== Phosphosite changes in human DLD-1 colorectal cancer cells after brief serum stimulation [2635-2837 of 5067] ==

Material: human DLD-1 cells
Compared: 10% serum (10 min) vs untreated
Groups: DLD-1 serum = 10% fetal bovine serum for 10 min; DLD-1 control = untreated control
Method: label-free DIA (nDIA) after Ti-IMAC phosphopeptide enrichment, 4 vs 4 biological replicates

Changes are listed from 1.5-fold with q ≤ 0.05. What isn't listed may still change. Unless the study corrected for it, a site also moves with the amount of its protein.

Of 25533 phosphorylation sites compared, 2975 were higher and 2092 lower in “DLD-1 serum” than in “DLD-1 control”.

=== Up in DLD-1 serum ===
PLEKHA4 S675 – Pleckstrin homology domain-containing family A member 4 [Q9H4M7]; 3.9x, 4/4 agree
LAD1 S201 – Ladinin-1 [O00515]; 3.9x, 4/4 agree
NUMA1 S1969 – Nuclear mitotic apparatus protein 1 [Q14980]; 3.9x, 4/4 agree
PIP4P1 S162 – Type 1 phosphatidylinositol 4,5-bisphosphate 4-phosphatase [Q86T03]; 3.9x, 4/4 agree
TMEM139 S146 – Transmembrane protein 139 [Q8IV31]; 3.9x, 4/4 agree
TYRO3 Y849 – Tyrosine-protein kinase receptor TYRO3 [Q06418]; 3.9x, 4/4 agree
DCTN4 S196 – Dynactin subunit 4 [Q9UJW0]; 3.9x, 4/4 agree
NCOA3 S1033 – Nuclear receptor coactivator 3 [Q9Y6Q9]; 3.9x, 4/4 agree
MYO5A S1652 – Unconventional myosin-Va [Q9Y4I1]; 3.9x, 4/4 agree
AKAP1 S107 – A-kinase anchor protein 1, mitochondrial [Q92667]; 3.9x, 4/4 agree
PTK2 S702 – Focal adhesion kinase 1 [Q05397]; 3.9x, 4/4 agree
SLC9A1 S703 – Sodium/hydrogen exchanger 1 [P19634]; 3.9x, 4/4 agree
PDXDC1 S387 – Pyridoxal-dependent decarboxylase domain-containing protein 1 [Q6P996]; 3.9x, 4/4 agree
TANC1 S465 – Protein TANC1 [Q9C0D5]; 3.9x, 4/4 agree
GULP1 S211 – PTB domain-containing engulfment adapter protein 1 [Q9UBP9]; 3.9x, 4/4 agree
GPRIN1 S776 – G protein-regulated inducer of neurite outgrowth 1 [Q7Z2K8]; 3.9x, 4/4 agree
ACIN1 S825 – Apoptotic chromatin condensation inducer in the nucleus [Q9UKV3]; 3.8x, 4/4 agree
ZNF703 S78 – Zinc finger protein 703 [Q9H7S9]; 3.8x, 4/4 agree
SHROOM3 S1275 – Protein Shroom3 [Q8TF72]; 3.8x, 4/4 agree
PLEKHA4 S723 – Pleckstrin homology domain-containing family A member 4 [Q9H4M7]; 3.8x, 4/4 agree
RNF19A S66 – E3 ubiquitin-protein ligase RNF19A [Q9NV58]; 3.8x, 4/4 agree
BCL9L S915 – B-cell CLL/lymphoma 9-like protein [Q86UU0]; 3.8x, 4/4 agree
SIPA1L1 S1632 – Signal-induced proliferation-associated 1-like protein 1 [O43166]; 3.8x, 4/4 agree
ZC3H6 S1100 – Zinc finger CCCH domain-containing protein 6 [P61129]; 3.8x, 4/4 agree
KMT2D S2726 – Histone-lysine N-methyltransferase 2D [O14686]; 3.8x, 4/4 agree
PHACTR4 S427 – Phosphatase and actin regulator 4 [Q8IZ21]; 3.8x, 4/4 agree
NET1 S153 – Neuroepithelial cell-transforming gene 1 protein [Q7Z628]; 3.8x, 4/4 agree
ASAP1 S839 – Arf-GAP with SH3 domain, ANK repeat and PH domain-containing protein 1 [Q9ULH1]; 3.8x, 4/4 agree
KATNIP S1163 – Katanin-interacting protein [O60303]; 3.8x, 4/4 agree
PROSER2 S212 – Proline and serine-rich protein 2 [Q86WR7]; 3.8x, 4/4 agree
DEPDC1 S391 – DEP domain-containing protein 1A [Q5TB30]; 3.8x, 4/4 agree
POU2F1 S364 – POU domain, class 2, transcription factor 1 [P14859]; 3.8x, 4/4 agree
FRYL S1957 – Protein furry homolog-like [O94915]; 3.8x, 4/4 agree
C2orf49 S193 – Ashwin [Q9BVC5]; 3.8x, 4/4 agree
DNAJC14 T635 – DnaJ homolog subfamily C member 14 [Q6Y2X3]; 3.8x, 4/4 agree
NCOA6 S1481 – Nuclear receptor coactivator 6 [Q14686]; 3.8x, 4/4 agree
PLPP3 S297 – Phospholipid phosphatase 3 [O14495]; 3.7x, 4/4 agree
PKP3 S313 – Plakophilin-3 [Q9Y446]; 3.7x, 4/4 agree
TICRR S1026 – Treslin [Q7Z2Z1]; 3.7x, 4/4 agree
TNKS1BP1 T131 – 182 kDa tankyrase-1-binding protein [Q9C0C2]; 3.7x, 4/4 agree
MAPK3 Y204 – Mitogen-activated protein kinase 3 [P27361]; 3.7x, 4/4 agree
SYNPO S580 – Synaptopodin [Q8N3V7]; 3.7x, 4/4 agree
AHCTF1 Y1091 – Protein ELYS [Q8WYP5]; 3.7x, 4/4 agree
SHROOM3 S1229 – Protein Shroom3 [Q8TF72]; 3.7x, 4/4 agree
RAB11FIP1 S356 – Rab11 family-interacting protein 1 [Q6WKZ4]; 3.7x, 4/4 agree
TRIM24 S685 – Transcription intermediary factor 1-alpha [O15164]; 3.7x, 4/4 agree
RICTOR S1284 – Rapamycin-insensitive companion of mTOR [Q6R327]; 3.7x, 4/4 agree
AHNAK S135 – Neuroblast differentiation-associated protein AHNAK [Q09666]; 3.7x, 4/4 agree
NUP214 S631 – Nuclear pore complex protein Nup214 [P35658]; 3.7x, 4/4 agree
JPH1 S585 – Junctophilin-1 [Q9HDC5]; 3.7x, 4/4 agree
HPS4 S272 – BLOC-3 complex member HPS4 [Q9NQG7]; 3.7x, 4/4 agree
EIF4ENIF1 S693 – Eukaryotic translation initiation factor 4E transporter [Q9NRA8]; 3.7x, 4/4 agree
PHF8 S1021 – Histone lysine demethylase PHF8 [Q9UPP1]; 3.7x, 4/4 agree
CDC25B S249 – M-phase inducer phosphatase 2 [P30305]; 3.7x, 4/4 agree
JUND S90 – Transcription factor JunD [P17535]; 3.7x, 4/4 agree
STOX1 S864 – Storkhead-box protein 1 [Q6ZVD7]; 3.7x, 4/4 agree
PLIN3 S130 – Perilipin-3 [O60664]; 3.7x, 4/4 agree
CEP131 S114 – Centrosomal protein of 131 kDa [Q9UPN4]; 3.7x, 4/4 agree
TNS3 S1149 – Tensin-3 [Q68CZ2]; 3.7x, 4/4 agree
AHNAK S210 – Neuroblast differentiation-associated protein AHNAK [Q09666]; 3.7x, 4/4 agree
POM121C S935 – Nuclear envelope pore membrane protein POM 121C [A8CG34]; 3.7x, 4/4 agree
KNL1 S1675 – Outer kinetochore KNL1 complex subunit KNL1 [Q8NG31]; 3.7x, 4/4 agree
ELK1 S422 – ETS domain-containing protein Elk-1 [P19419]; 3.7x, 4/4 agree
SENP7 S11 – Sentrin-specific protease 7 [Q9BQF6]; 3.6x, 4/4 agree
ARID2 S635 – AT-rich interactive domain-containing protein 2 [Q68CP9]; 3.6x, 4/4 agree
ZFYVE16 S939 – Zinc finger FYVE domain-containing protein 16 [Q7Z3T8]; 3.6x, 4/4 agree
LRP6 S1607 – Low-density lipoprotein receptor-related protein 6 [O75581]; 3.6x, 4/4 agree
BCORL1 S1033 – BCL-6 corepressor-like protein 1 [Q5H9F3]; 3.6x, 4/4 agree
NELFE S51 – Negative elongation factor E [P18615]; 3.6x, 4/4 agree
DMD S3490 – Dystrophin [P11532]; 3.6x, 4/4 agree
PBRM1 S948 – Protein polybromo-1 [Q86U86]; 3.6x, 4/4 agree
LRCH4 S380 – Leucine-rich repeat and calponin homology domain-containing protein 4 [O75427]; 3.6x, 4/4 agree
PTDSS2 S24 – Phosphatidylserine synthase 2 [Q9BVG9]; 3.6x, 4/4 agree
EPB41L5 S436 – Band 4.1-like protein 5 [Q9HCM4]; 3.6x, 4/4 agree
GPN1 S301 – GPN-loop GTPase 1 [Q9HCN4]; 3.6x, 4/4 agree
ALYREF S94 – THO complex subunit 4 [Q86V81]; 3.6x, 4/4 agree
EGFR T693 – Epidermal growth factor receptor [P00533]; 3.6x, 4/4 agree
JUND T71 – Transcription factor JunD [P17535]; 3.6x, 4/4 agree
ARHGEF35 S450 – Rho guanine nucleotide exchange factor 35 [A5YM69]; 3.6x, 4/4 agree
DDHD1 S790 – Phospholipase DDHD1 [Q8NEL9]; 3.6x, 4/4 agree
TACC2 S1562 – Transforming acidic coiled-coil-containing protein 2 [O95359]; 3.6x, 4/4 agree
ARID5B S1015 – AT-rich interactive domain-containing protein 5B [Q14865]; 3.6x, 4/4 agree
DCAF5 T500 – DDB1- and CUL4-associated factor 5 [Q96JK2]; 3.6x, 4/4 agree
DICER1 S1470 – Endoribonuclease Dicer [Q9UPY3]; 3.6x, 4/4 agree
CRYBG2 S363 – Beta/gamma crystallin domain-containing protein 2 [Q8N1P7]; 3.6x, 4/4 agree
DCAF10 S36 – DDB1- and CUL4-associated factor 10 [Q5QP82]; 3.6x, 4/4 agree
LGALSL S4 – Galectin-related protein [Q3ZCW2]; 3.6x, 4/4 agree
DUSP8 T363 – Dual specificity protein phosphatase 8 [Q13202]; 3.6x, 4/4 agree
RAI14 S281 – Ankycorbin [Q9P0K7]; 3.6x, 4/4 agree
EFNB1 S338 – Ephrin-B1 [P98172]; 3.6x, 4/4 agree
SSBP4 T355 – Single-stranded DNA-binding protein 4 [Q9BWG4]; 3.6x, 4/4 agree
RIF1 S1422 – Telomere-associated protein RIF1 [Q5UIP0]; 3.6x, 4/4 agree
RAF1 S29 – RAF proto-oncogene serine/threonine-protein kinase [P04049]; 3.6x, 4/4 agree
CAMKK1 S52 – Calcium/calmodulin-dependent protein kinase kinase 1 [Q8N5S9]; 3.6x, 4/4 agree
RNASEH2C S102 – Ribonuclease H2 subunit C [Q8TDP1]; 3.6x, 4/4 agree
PDXDC1 S714 – Pyridoxal-dependent decarboxylase domain-containing protein 1 [Q6P996]; 3.6x, 4/4 agree
ZNF318 S527 – Zinc finger protein 318 [Q5VUA4]; 3.6x, 4/4 agree
NHSL3 S339 – NHS-like protein 3 [Q9P206]; 3.6x, 4/4 agree
TRAF3IP2 S383 – E3 ubiquitin ligase TRAF3IP2 [O43734]; 3.5x, 4/4 agree
FOXO4 S230 – Forkhead box protein O4 [P98177]; 3.5x, 4/4 agree
TPR S2155 – Nucleoprotein TPR [P12270]; 3.5x, 4/4 agree
RASGRF2 S746 – Ras-specific guanine nucleotide-releasing factor 2 [O14827]; 3.5x, 4/4 agree

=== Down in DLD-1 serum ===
USP43 S1041 – Ubiquitin carboxyl-terminal hydrolase 43 [Q70EL4]; 2.3x, 4/4 agree
POM121 S188 – Nuclear envelope pore membrane protein POM 121 [Q96HA1]; 2.3x, 4/4 agree
KIAA1671 S774 – Uncharacterized protein KIAA1671 [Q9BY89]; 2.3x, 4/4 agree
RNF213 T303 – E3 ubiquitin-protein ligase RNF213 [Q63HN8]; 2.3x, 4/4 agree
HOOK1 S167 – Protein Hook homolog 1 [Q9UJC3]; 2.3x, 4/4 agree
EPB41L1 S639 – Band 4.1-like protein 1 [Q9H4G0]; 2.3x, 4/4 agree
PRRC2B S613 – Protein PRRC2B [Q5JSZ5]; 2.3x, 4/4 agree
RABL6 S454 – Rab-like protein 6 [Q3YEC7]; 2.3x, 4/4 agree
PITPNM1 S300 – Membrane-associated phosphatidylinositol transfer protein 1 [O00562]; 2.3x, 4/4 agree
TNS4 S253 – Tensin-4 [Q8IZW8]; 2.3x, 4/4 agree
NSD2 S614 – Histone-lysine N-methyltransferase NSD2 [O96028]; 2.3x, 4/4 agree
AHNAK2 S842 and/or S1007 and/or S1337 – Protein AHNAK2 [Q8IVF2]; 2.3x, 4/4 agree
TJAP1 S531 – Tight junction-associated protein 1 [Q5JTD0]; 2.3x, 4/4 agree
FAM83B S845 – Protein FAM83B [Q5T0W9]; 2.3x, 4/4 agree
EPB41 Y660 – Protein 4.1 [P11171]; 2.3x, 4/4 agree
PCM1 S779 – Pericentriolar material 1 protein [Q15154]; 2.3x, 4/4 agree
FCHSD2 S669 – F-BAR and double SH3 domains protein 2 [O94868]; 2.2x, 4/4 agree
DRP2 S495 – Dystrophin-related protein 2 [Q13474]; 2.2x, 4/4 agree
TNKS1BP1 S1452 – 182 kDa tankyrase-1-binding protein [Q9C0C2]; 2.2x, 4/4 agree
CSDE1 T761 – Cold shock domain-containing protein E1 [O75534]; 2.2x, 4/4 agree
MAP7D1 T118 – MAP7 domain-containing protein 1 [Q3KQU3]; 2.2x, 4/4 agree
USP43 T1109 – Ubiquitin carboxyl-terminal hydrolase 43 [Q70EL4]; 2.2x, 4/4 agree
DDIT4 S19 – DNA damage-inducible transcript 4 protein [Q9NX09]; 2.2x, 4/4 agree
ZBTB49 S729 – Zinc finger and BTB domain-containing protein 49 [Q6ZSB9]; 2.2x, 4/4 agree
SENP3 S188 – Sentrin-specific protease 3 [Q9H4L4]; 2.2x, 4/4 agree
DPYSL2 S522 – Dihydropyrimidinase-related protein 2 [Q16555]; 2.2x, 4/4 agree
ZNF264 S150 – Zinc finger protein 264 [O43296]; 2.2x, 4/4 agree
UBE2E2 S19 – Ubiquitin-conjugating enzyme E2 E2 [Q96LR5]; 2.2x, 4/4 agree
SEPTIN9 S85 – Septin-9 [Q9UHD8]; 2.2x, 4/4 agree
ZNF703 S225 – Zinc finger protein 703 [Q9H7S9]; 2.2x, 4/4 agree
FOXK2 S369 – Forkhead box protein K2 [Q01167]; 2.2x, 4/4 agree
PTMA S2 – Prothymosin alpha [P06454]; 2.2x, 4/4 agree
SHROOM3 S1486 – Protein Shroom3 [Q8TF72]; 2.2x, 4/4 agree
CAMK2B T307 – Calcium/calmodulin-dependent protein kinase type II subunit beta [Q13554]; 2.2x, 4/4 agree
SNRPD2 S9 – Small nuclear ribonucleoprotein Sm D2 [P62316]; 2.2x, 4/4 agree
ARL6 S44 – ADP-ribosylation factor-like protein 6 [Q9H0F7]; 2.2x, 4/4 agree
MISP S543 – Mitotic interactor and substrate of PLK1 [Q8IVT2]; 2.2x, 4/4 agree
MARK1 S475 – Serine/threonine-protein kinase MARK1 [Q9P0L2]; 2.2x, 4/4 agree
ABI2 S368 – Abl interactor 2 [Q9NYB9]; 2.2x, 4/4 agree
SHROOM2 S1036 – Protein Shroom2 [Q13796]; 2.2x, 4/4 agree
RPL12 S101 – Large ribosomal subunit protein uL11 [P30050]; 2.2x, 4/4 agree
NIBAN2 S624 – Protein Niban 2 [Q96TA1]; 2.2x, 4/4 agree
CAST S297 – Calpastatin [P20810]; 2.2x, 4/4 agree
DOK1 S460 – Docking protein 1 [Q99704]; 2.2x, 4/4 agree
CCDC88C S1591 – Protein Daple [Q9P219]; 2.2x, 4/4 agree
CEP250 S2322 – Centrosome-associated protein CEP250 [Q9BV73]; 2.2x, 4/4 agree
PARD3 S1196 – Partitioning defective 3 homolog [Q8TEW0]; 2.2x, 4/4 agree
HECTD1 S1544 – E3 ubiquitin-protein ligase HECTD1 [Q9ULT8]; 2.2x, 4/4 agree
SEPTIN5 S327 – Septin-5 [Q99719]; 2.2x, 4/4 agree
PRAG1 S463 – Inactive tyrosine-protein kinase PRAG1 [Q86YV5]; 2.2x, 4/4 agree
DCAF1 S987 – DDB1- and CUL4-associated factor 1 [Q9Y4B6]; 2.2x, 4/4 agree
ANXA5 S37 – Annexin A5 [P08758]; 2.2x, 4/4 agree
NBR1 S340 – Next to BRCA1 gene 1 protein [Q14596]; 2.2x, 4/4 agree
EFCAB7 S200 – EF-hand calcium-binding domain-containing protein 7 [A8K855]; 2.2x, 4/4 agree
NECTIN2 T459 – Nectin-2 [Q92692]; 2.2x, 4/4 agree
TRIP11 S1854 – Thyroid receptor-interacting protein 11 [Q15643]; 2.2x, 4/4 agree
PEAK1 S1036 – Inactive tyrosine-protein kinase PEAK1 [Q9H792]; 2.2x, 4/4 agree
RCAN3 S148 – Calcipressin-3 [Q9UKA8]; 2.2x, 4/4 agree
MSL3 S367 – MSL complex subunit 3 [Q8N5Y2]; 2.2x, 4/4 agree
NEDD9 Y214 – Enhancer of filamentation 1 [Q14511]; 2.2x, 4/4 agree
USP6NL S391 – USP6 N-terminal-like protein [Q92738]; 2.2x, 4/4 agree
AMOT S823 – Angiomotin [Q4VCS5]; 2.2x, 4/4 agree
CC2D1A S208 – Coiled-coil and C2 domain-containing protein 1A [Q6P1N0]; 2.2x, 4/4 agree
MKI67 T1261 – Proliferation marker protein Ki-67 [P46013]; 2.2x, 4/4 agree
VRK2 S339 – Serine/threonine-protein kinase VRK2 [Q86Y07]; 2.2x, 4/4 agree
MID1 S92 – E3 ubiquitin-protein ligase Midline-1 [O15344]; 2.2x, 4/4 agree
SPECC1 S917 – Cytospin-B [Q5M775]; 2.2x, 4/4 agree
MARCKS S46 – Myristoylated alanine-rich C-kinase substrate [P29966]; 2.2x, 4/4 agree
ORC2 T116 – Origin recognition complex subunit 2 [Q13416]; 2.2x, 4/4 agree
MARK3 S583 – MAP/microtubule affinity-regulating kinase 3 [P27448]; 2.2x, 4/4 agree
C6orf132 T681 – Uncharacterized protein C6orf132 [Q5T0Z8]; 2.2x, 4/4 agree
FARP1 S403 – FERM, ARHGEF and pleckstrin domain-containing protein 1 [Q9Y4F1]; 2.2x, 4/4 agree
TNRC6A S1212 – Trinucleotide repeat-containing gene 6A protein [Q8NDV7]; 2.2x, 4/4 agree
TULP4 S1374 – Tubby-related protein 4 [Q9NRJ4]; 2.2x, 4/4 agree
CASP8AP2 S1368 – CASP8-associated protein 2 [Q9UKL3]; 2.2x, 4/4 agree
TJP2 S325 – Tight junction protein 2 [Q9UDY2]; 2.1x, 4/4 agree
HIVEP1 S1753 – Zinc finger protein 40 [P15822]; 2.1x, 4/4 agree
ERBIN S932 – Erbin [Q96RT1]; 2.1x, 4/4 agree
PPP1R9A S284 – Neurabin-1 [Q9ULJ8]; 2.1x, 4/4 agree
NDRG2 S350 – Protein NDRG2 [Q9UN36]; 2.1x, 4/4 agree
IPMK S350 – Inositol polyphosphate multikinase [Q8NFU5]; 2.1x, 4/4 agree
LAD1 S272 – Ladinin-1 [O00515]; 2.1x, 4/4 agree
FCHO2 S394 – F-BAR domain only protein 2 [Q0JRZ9]; 2.1x, 4/4 agree
ECT2 S861 – Protein ECT2 [Q9H8V3]; 2.1x, 4/4 agree
PKN3 T718 – Serine/threonine-protein kinase N3 [Q6P5Z2]; 2.1x, 4/4 agree
ZNRF1 S53 – E3 ubiquitin-protein ligase ZNRF1 [Q8ND25]; 2.1x, 4/4 agree
AKIRIN2 S57 – Akirin-2 [Q53H80]; 2.1x, 4/4 agree
BORA S252 – Protein aurora borealis [Q6PGQ7]; 2.1x, 4/4 agree
HNRNPL S589 – Heterogeneous nuclear ribonucleoprotein L [P14866]; 2.1x, 4/4 agree
AGPS S589 – Alkyldihydroxyacetonephosphate synthase, peroxisomal [O00116]; 2.1x, 4/4 agree
ADD3 T654 – Gamma-adducin [Q9UEY8]; 2.1x, 4/4 agree
ITSN1 S203 – Intersectin-1 [Q15811]; 2.1x, 4/4 agree
CCNK S324 – Cyclin-K [O75909]; 2.1x, 4/4 agree
PHACTR4 S291 – Phosphatase and actin regulator 4 [Q8IZ21]; 2.1x, 4/4 agree
PIK3C2B S1422 – Phosphatidylinositol 4-phosphate 3-kinase C2 domain-containing subunit beta [O00750]; 2.1x, 4/4 agree
PKP2 S154 – Plakophilin-2 [Q99959]; 2.1x, 4/4 agree
RRP8 S171 – Ribosomal RNA-processing protein 8 [O43159]; 2.1x, 4/4 agree
PUM2 S102 – Pumilio homolog 2 [Q8TB72]; 2.1x, 4/4 agree
AFDN Y1230 – Afadin [P55196]; 2.1x, 4/4 agree
HIPK1 S872 – Homeodomain-interacting protein kinase 1 [Q86Z02]; 2.1x, 4/4 agree
CROCC S1451 – Rootletin [Q5TZA2]; 2.1x, 4/4 agree